UFD1 – ubiquitin fusion degradation 1, Arabidopsis thaliana

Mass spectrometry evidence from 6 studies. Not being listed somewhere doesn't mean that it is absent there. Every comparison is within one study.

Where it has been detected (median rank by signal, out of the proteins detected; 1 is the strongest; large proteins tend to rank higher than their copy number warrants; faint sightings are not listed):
• seed | #1100 of 7800 (1 study)
• shoot | #2100 of 3700 (1 study)
• seedling | #2700 of 6300 (2 studies, 1900 to 3500)

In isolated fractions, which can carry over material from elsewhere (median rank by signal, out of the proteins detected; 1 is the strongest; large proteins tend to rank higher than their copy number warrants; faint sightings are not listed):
• seed, monosomes | #1800 of 6300 (1 study)

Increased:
• seeds of Arabidopsis thaliana accession Cvi-0 vs seeds of Arabidopsis thaliana accession Col-0; Cvi-0 vs Col-0, imbibed seeds, monosomal fraction: 2.8× (n=3)
• seeds of Arabidopsis thaliana accession Cvi-0 vs seeds of Arabidopsis thaliana accession Col-0; Cvi-0 vs Col-0, imbibed seeds, polysomal fraction: 2.9× (n=3)

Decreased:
• seeds of Arabidopsis thaliana accession Col-0; imbibed (48 h) vs freshly harvested seeds, polysomal fraction: 4.4× (n=3)

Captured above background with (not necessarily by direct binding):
• streptavidin pull-downs from roots of Arabidopsis thaliana seedlings fed biotin; CASP1-TurboID vs plasma membrane TurboID (SYP122): 4.8× (n=3)